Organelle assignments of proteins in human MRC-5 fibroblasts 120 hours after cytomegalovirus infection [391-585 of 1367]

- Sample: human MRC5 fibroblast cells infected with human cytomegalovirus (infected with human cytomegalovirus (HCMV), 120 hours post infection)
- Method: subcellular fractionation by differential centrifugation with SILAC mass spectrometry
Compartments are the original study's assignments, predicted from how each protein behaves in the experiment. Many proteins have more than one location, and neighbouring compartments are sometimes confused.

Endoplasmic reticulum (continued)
IGFBP7 (Insulin-like growth factor-binding protein 7): UniProt gives secreted; IKBIP (Inhibitor of nuclear factor kappa-B kinase-interacting protein); ILVBL (2-hydroxyacyl-CoA lyase 2); ITPRIP (Inositol 1,4,5-trisphosphate receptor-interacting protein): UniProt gives cell membrane and nucleus; KDELR1 (ER lumen protein-retaining receptor 1); KDELR3 (ER lumen protein-retaining receptor 3); KIAA2013 (Uncharacterized protein KIAA2013); LAMB1 (Laminin subunit beta-1): UniProt gives secreted and extracellular space; LAMB2 (Laminin subunit beta-2): UniProt gives secreted and extracellular space; LAMC1 (Laminin subunit gamma-1): UniProt gives secreted and extracellular space; LBR (Delta(14)-sterol reductase LBR); LCLAT1 (Lysocardiolipin acyltransferase 1); LDHB (L-lactate dehydrogenase B chain): UniProt gives cytoplasm and mitochondrion; LEMD2 (LEM domain-containing protein 2): UniProt gives nucleus and cytoplasm; LMAN2 (Vesicular integral-membrane protein VIP36).
LMF2 (Lipase maturation factor 2); LNPK (Endoplasmic reticulum junction formation protein lunapark); LOXL2 (Lysyl oxidase homolog 2); LPCAT1 (Lysophosphatidylcholine acyltransferase 1); LPCAT3 (Lysophospholipid acyltransferase 5); LRPAP1 (Alpha-2-macroglobulin receptor-associated protein); LSG1 (Large subunit GTPase 1 homolog); LSS (Lanosterol synthase); MAGT1 (Dolichyl-diphosphooligosaccharide--protein glycosyltransferase subunit MAGT1); MAN1B1 (Endoplasmic reticulum mannosyl-oligosaccharide 1,2-alpha-mannosidase); MAN2A1 (Alpha-mannosidase 2): UniProt gives Golgi; MANBAL (Protein MANBAL); MANF (Mesencephalic astrocyte-derived neurotrophic factor); MBOAT7 (Membrane-bound acylglycerophosphatidylinositol O-acyltransferase MBOAT7); MCFD2 (Multiple coagulation factor deficiency protein 2).
MCOLN1 (Mucolipin-1): UniProt gives late endosome membrane and lysosome; MDH1 (Malate dehydrogenase, cytoplasmic): UniProt gives cytoplasm and cytosol; MESD (LRP chaperone MESD); MFGE8 (Lactadherin); MGAT2 (Alpha-1,6-mannosyl-glycoprotein 2-beta-N-acetylglucosaminyltransferase): UniProt gives Golgi; MGRN1 (E3 ubiquitin-protein ligase MGRN1): UniProt gives early endosome and cytoplasm; MIA2 (Melanoma inhibitory activity protein 2); MIA3 (Transport and Golgi organization protein 1 homolog); MINPP1 (Multiple inositol polyphosphate phosphatase 1); MLEC (Malectin); MMP2 (72 kDa type IV collagenase): UniProt gives secreted and extracellular space; MOGS (Mannosyl-oligosaccharide glucosidase); MSMO1 (Methylsterol monooxygenase 1); MSRB3 (Methionine-R-sulfoxide reductase B3); MTDH (Protein LYRIC).
MYDGF (Myeloid-derived growth factor); NAT14 (Probable N-acetyltransferase 14); NCEH1 (Neutral cholesterol ester hydrolase 1); NCLN (BOS complex subunit NCLN); NFXL1 (NF-X1-type zinc finger protein NFXL1); NSDHL (Sterol-4-alpha-carboxylate 3-dehydrogenase, decarboxylating); NUCB1 (Nucleobindin-1): UniProt gives Golgi and cytoplasm; NUCB2 (Nucleobindin-2); ODR4 (Protein odr-4 homolog); ORMDL1 (ORM1-like protein 1); OSBPL8 (Oxysterol-binding protein-related protein 8); OSTC (Oligosaccharyltransferase complex subunit OSTC); P3H1 (Prolyl 3-hydroxylase 1); P3H3 (Prolyl 3-hydroxylase 3); P3H4 (Endoplasmic reticulum protein SC65).
P4HA1 (Prolyl 4-hydroxylase subunit alpha-1); P4HA2 (Prolyl 4-hydroxylase subunit alpha-2); P4HB (Protein disulfide-isomerase); PACSIN3 (Protein kinase C and casein kinase substrate in neurons protein 3): UniProt gives cytoplasm and cell membrane; PDGFRB (Platelet-derived growth factor receptor beta): UniProt gives cell membrane and cytoplasmic vesicle; PDIA3 (Protein disulfide-isomerase A3); PDIA4 (Protein disulfide-isomerase A4); PDIA5 (Protein disulfide-isomerase A5); PDIA6 (Protein disulfide-isomerase A6); PGRMC1 (Membrane-associated progesterone receptor component 1); PGRMC2 (Membrane-associated progesterone receptor component 2); PIEZO1 (Piezo-type mechanosensitive ion channel component 1); PIGK (GPI-anchor transamidase); PIGS (GPI-anchor transamidase component PIGS); PIGT (GPI-anchor transamidase component PIGT).
PIGU (GPI-anchor transamidase component PIGU); PKD2 (Polycystin-2); PLEKHA4 (Pleckstrin homology domain-containing family A member 4): UniProt gives cytoplasm and membrane; PLOD1 (Procollagen-lysine,2-oxoglutarate 5-dioxygenase 1); PLOD2 (Procollagen-lysine,2-oxoglutarate 5-dioxygenase 2); PLOD3 (Multifunctional procollagen lysine hydroxylase and glycosyltransferase LH3); PLXNB2 (Plexin-B2): UniProt gives cell membrane; POFUT1 (GDP-fucose protein O-fucosyltransferase 1); POFUT2 (GDP-fucose protein O-fucosyltransferase 2); POGLUT1 (Protein O-glucosyltransferase 1); POGLUT2 (Protein O-glucosyltransferase 2); POGLUT3 (Protein O-glucosyltransferase 3); PON2 (Serum paraoxonase/arylesterase 2); POR (NADPH--cytochrome P450 reductase); PPIB (Peptidyl-prolyl cis-trans isomerase B).
PPIC (Peptidyl-prolyl cis-trans isomerase C): UniProt gives cytoplasm; PPP2R2A (Serine/threonine-protein phosphatase 2A 55 kDa regulatory subunit B alpha isoform); PRAF2 (PRA1 family protein 2): UniProt gives endosome membrane; PRDX4 (Peroxiredoxin-4); PREB (Guanine nucleotide-exchange factor SEC12); PRKCSH (Glucosidase 2 subunit beta); PRXL2A (Peroxiredoxin-like 2A): UniProt gives cytoplasm and secreted; PTDSS2 (Phosphatidylserine synthase 2); PTK7 (Inactive tyrosine-protein kinase 7); PXDN (Peroxidasin homolog); RAB10 (Ras-related protein Rab-10); RAB12 (Ras-related protein Rab-12): UniProt gives recycling endosome membrane and lysosome; RAB21 (Ras-related protein Rab-21); RAB2B (Ras-related protein Rab-2B); RAB31 (Ras-related protein Rab-31): UniProt gives Golgi and early endosome.
RAB32 (Ras-related protein Rab-32): UniProt gives mitochondrion and cytoplasmic vesicle; RAB5B (Ras-related protein Rab-5B): UniProt gives cell membrane and early endosome membrane; RAB6A (Ras-related protein Rab-6A): UniProt gives Golgi and cytoplasmic vesicle; RAB7A (Ras-related protein Rab-7a): UniProt gives cytoplasmic vesicle and phagosome membrane; RABAC1 (Prenylated Rab acceptor protein 1): UniProt gives cell membrane and cytoplasm; RABL3 (Rab-like protein 3); RCN1 (Reticulocalbin-1); RCN2 (Reticulocalbin-2); RCN3 (Reticulocalbin-3); RDH11 (Retinol dehydrogenase 11); RER1 (Protein RER1): UniProt gives Golgi; RETSAT (All-trans-retinol 13,14-reductase); RPN1 (Dolichyl-diphosphooligosaccharide--protein glycosyltransferase subunit 1); RPN2 (Dolichyl-diphosphooligosaccharide--protein glycosyltransferase subunit 2); RTN1 (Reticulon-1).
RUSF1 (RUS family member 1); S100A16 (Protein S100-A16): UniProt gives nucleus and nucleolus; SACM1L (Phosphatidylinositol-3-phosphatase SAC1); SCAMP2 (Secretory carrier-associated membrane protein 2): UniProt gives Golgi and recycling endosome membrane; SCD5 (Stearoyl-CoA desaturase 5); SDC4 (Syndecan-4); SDF2 (Stromal cell-derived factor 2): UniProt gives secreted; SDF2L1 (Stromal cell-derived factor 2-like protein 1); SEC11A (Signal peptidase complex catalytic subunit SEC11A); SEC11C (Signal peptidase complex catalytic subunit SEC11C); SEC61A1 (Protein transport protein Sec61 subunit alpha isoform 1); SEC62 (Translocation protein SEC62); SEC63 (Translocation protein SEC63 homolog); SEL1L (Protein sel-1 homolog 1); SELENOF (Selenoprotein F).
SELENOT (Thioredoxin reductase-like selenoprotein T); SERPINE2 (Glia-derived nexin): UniProt gives secreted and extracellular space; SERPINH1 (Serpin H1); SGPL1 (Sphingosine-1-phosphate lyase 1); SIGMAR1 (Sigma non-opioid intracellular receptor 1); SIL1 (Nucleotide exchange factor SIL1); SLC27A1 (Long-chain fatty acid transport protein 1): UniProt gives cell membrane and endomembrane system; SLC27A4 (Long-chain fatty acid transport protein 4); SLC33A1 (Acetyl-coenzyme A transporter 1); SLC38A10 (Solute carrier family 38 member 10); SLC39A7 (Zinc transporter SLC39A7); SLMAP (Sarcolemmal membrane-associated protein); SPARC (SPARC): UniProt gives secreted and extracellular space; SPCS2 (Signal peptidase complex subunit 2); SPCS3 (Signal peptidase complex subunit 3).
SPTLC1 (Serine palmitoyltransferase 1); SPTLC2 (Serine palmitoyltransferase 2); SRPRB (Signal recognition particle receptor subunit beta); SSR1 (Translocon-associated protein subunit alpha); SSR3 (Translocon-associated protein subunit gamma); SSR4 (Translocon-associated protein subunit delta); STIM1 (Stromal interaction molecule 1); STT3A (Dolichyl-diphosphooligosaccharide--protein glycosyltransferase subunit STT3A); STT3B (Dolichyl-diphosphooligosaccharide--protein glycosyltransferase subunit STT3B); STX18 (Syntaxin-18); SUMF2 (Inactive C-alpha-formylglycine-generating enzyme 2); SURF4 (Surfeit locus protein 4); SYVN1 (E3 ubiquitin-protein ligase synoviolin); TAP1 (Antigen peptide transporter 1); TAP2 (Antigen peptide transporter 2).
TAPBP (Tapasin); TECR (Very-long-chain enoyl-CoA reductase); TICAM2 (TIR domain-containing adapter molecule 2); TIMP1 (Metalloproteinase inhibitor 1): UniProt gives secreted; TIMP2 (Metalloproteinase inhibitor 2): UniProt gives secreted; TM9SF1 (Transmembrane 9 superfamily member 1): UniProt gives lysosome and cytoplasmic vesicle; TM9SF2 (Transmembrane 9 superfamily member 2): UniProt gives endosome membrane and Golgi; TM9SF4 (Transmembrane 9 superfamily member 4); TMED10 (Transmembrane emp24 domain-containing protein 10); TMED2 (Transmembrane emp24 domain-containing protein 2); TMED5 (Transmembrane emp24 domain-containing protein 5); TMED9 (Transmembrane emp24 domain-containing protein 9); TMEM109 (Voltage-gated monoatomic cation channel TMEM109); TMEM205 (Transmembrane protein 205); TMEM214 (Transmembrane protein 214).
TMEM259 (Membralin); TMEM33 (Transmembrane protein 33); TMEM38B (Trimeric intracellular cation channel type B); TMEM41A (Transmembrane protein 41A); TMEM97 (Sigma intracellular receptor 2); TMTC3 (Protein O-mannosyl-transferase TMTC3); TMX1 (Thioredoxin-related transmembrane protein 1); TMX2 (Thioredoxin-related transmembrane protein 2); TMX3 (Protein disulfide-isomerase TMX3); TOR1A (Torsin-1A); TOR1B (Torsin-1B); TOR2A (Torsin-2A); TOR4A (Torsin-4A); TRIM59 (Tripartite motif-containing protein 59); TRPV2 (Transient receptor potential cation channel subfamily V member 2): UniProt gives cell membrane and cytoplasm.